Oryza sativa Cellulose synthase-like protein D2 (CSLD2)

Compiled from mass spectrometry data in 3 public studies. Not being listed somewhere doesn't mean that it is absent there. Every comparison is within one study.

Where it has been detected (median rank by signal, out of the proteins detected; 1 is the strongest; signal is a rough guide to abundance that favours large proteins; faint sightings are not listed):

* seed | no. 1200 of 6000 (1 study)
* leaf (Oryza sativa with Magnaporthe oryzae) | no. 1300 of 2300 (1 study)

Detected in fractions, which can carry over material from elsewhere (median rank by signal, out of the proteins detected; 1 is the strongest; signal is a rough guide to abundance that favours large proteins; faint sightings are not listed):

* leaf sheath, plasma membrane | no. 270 of 1900 (1 study)

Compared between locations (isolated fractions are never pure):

* seed vs leaf, in Oryza sativa: 3× higher (n=3)